Plasmodium falciparum PF3D7_1314000 – Uncharacterized protein

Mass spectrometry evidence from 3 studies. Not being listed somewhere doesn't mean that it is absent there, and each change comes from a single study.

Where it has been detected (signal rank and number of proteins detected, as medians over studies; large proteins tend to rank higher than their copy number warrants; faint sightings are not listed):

* gametocytes  #880 of 4300 (1 study)
* stage V gametocytes  #1300 of 2300 (1 study)
* cultured cells  #2200 of 3800 (2 studies)